Mus musculus Dppa5a (Developmental pluripotency-associated protein 5A)

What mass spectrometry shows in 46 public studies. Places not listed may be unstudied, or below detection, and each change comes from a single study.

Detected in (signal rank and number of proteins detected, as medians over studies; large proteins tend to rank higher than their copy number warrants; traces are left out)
* oocytes and preimplantation embryos | rank 35 of 2600 (1 study)
* morula | rank 94 of 3300 (3 studies, 39 to 240)
* oocytes | rank 89 of 2000 (5 studies, 44 to 460)
* germinal vesicle oocytes | rank 140 of 3800 (2 studies)
* MII oocytes | rank 150 of 3800 (4 studies, 100 to 490)
* late 2-cell embryo | rank 200 of 5200 (2 studies, 110 to 300)
* CGR8 cells | rank 220 of 6000 (1 study)
* late 1-cell embryo | rank 230 of 5200 (2 studies, 110 to 350)
* metaphase II oocytes | rank 140 of 1600 (1 study)
* 8-cell embryo | rank 180 of 2400 (3 studies, 130 to 230)
* blastocyst | rank 210 of 3200 (4 studies, 160 to 430)
* 2-cell embryo | rank 200 of 1800 (2 studies, 160 to 230)
* 1-cell embryo | rank 210 of 2000 (2 studies, 140 to 290)
* 4-cell embryo | rank 230 of 2000 (3 studies, 120 to 230)
* pluripotent stem cells | rank 510 of 7000 (1 study)
* embryonic stem cells | rank 780 of 5200 (21 studies, middle half 610 to 1000)
* full-grown oocytes | rank 690 of 3200 (2 studies, 140 to 1200)
* gastruloids | rank 1100 of 5000 (1 study)
* ovary | rank 2000 of 7900 (1 study)
* mini-oocytes | rank 4000 of 6000 (1 study)

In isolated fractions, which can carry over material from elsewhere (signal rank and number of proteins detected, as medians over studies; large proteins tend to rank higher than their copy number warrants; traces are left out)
* embryonic stem cells, nucleus | rank 330 of 4200 (1 study)
* embryonic stem cells, cytosol | rank 630 of 3300 (1 study)
* embryonic stem cells, chromatin | rank 1100 of 6100 (2 studies, 1000 to 1100)

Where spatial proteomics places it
* cytosol | E14TG2a cells

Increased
* 24 h of epiblast-like cell induction vs untreated [mouse embryonic stem cells (E14TG2a) differentiated towards epiblast-like cells]: 1.7x (n=4)
* epiblast-like stem cells (72 h) vs 2iL ground state [mouse E14Tg2a embryonic stem cells]: 1.7x (n=3)
* postnatal day 5 vs day 2 [oocytes isolated from mouse ovaries]: 110x (n=6)
* postnatal day 10 vs day 5 [oocytes isolated from mouse ovaries]: 2x (n=6)

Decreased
* mTOR inhibitor (5 days) vs normal E4.5 [single pre-implantation mouse embryos]: 2.4x (n=4)
* FOXO inhibitor vs none, both under mTOR inhibitor for 2 days [single pre-implantation mouse embryos]: 1.6x (n=5)
* FOXO inhibitor vs none, both under mTOR inhibitor for 5 days [single pre-implantation mouse embryos]: 1.8x (n=4)
* 72 h of epiblast-like cell induction vs untreated [mouse embryonic stem cells (E14TG2a) differentiated towards epiblast-like cells]: 3.2x (n=4)
* CHIR99021 only (PD0325901 withdrawn) for 1 day vs 2iL [mouse E14Tg2a embryonic stem cells]: 1.5x (n=3)
* RAPIDASH eluate vs sucrose cushion pellet [ribosome-associated proteins enriched by RAPIDASH from mouse E14 embryonic stem cells vs ribosome-containing sucrose cushion pellet from mouse E14 embryonic stem cells]: 1.4x (n=3)
* epiblast-like cells (48 h differentiation) vs naive embryonic stem cells, both wild type [epiblast-like cells differentiated for 48 h from mouse J1 embryonic stem cells vs naive mouse J1 embryonic stem cells cultured in 2i/LIF]: 1.6x (n=3)
* 48 h vs 0 h [mouse embryonic stem cell-derived gastruloids]: 1.6x (n=3)
* 72 h vs 0 h [mouse embryonic stem cell-derived gastruloids]: 4.6x (n=3)
* 96 h vs 0 h [mouse embryonic stem cell-derived gastruloids]: 3.6x (n=3)
* 120 h vs 0 h [mouse embryonic stem cell-derived gastruloids]: 2.9x (n=3)
* 4F mini-oocytes (day 21) vs in vivo fully grown oocytes [oocyte-like cells (mini-oocytes) induced in culture from mouse embryonic stem cells vs fully grown oocytes collected from ovaries of mice]: 8.5x (n=3)
* 8F mini-oocytes (day 21) vs in vivo fully grown oocytes [oocyte-like cells (mini-oocytes) induced in culture from mouse embryonic stem cells vs fully grown oocytes collected from ovaries of mice]: 6.4x (n=3)

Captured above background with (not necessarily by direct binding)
* FLAG-Eif4a2 PTC pull-down vs empty FLAG vector [anti-FLAG pull-downs from Eif4a2-knockout mouse embryonic stem cells]: 2.6x (n=3)

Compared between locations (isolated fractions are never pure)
* BFP-positive vs reporter-negative cells [FACS-sorted cells from mouse embryonic stem cell-derived gastruloids]: quantified only in BFP-positive (n=3)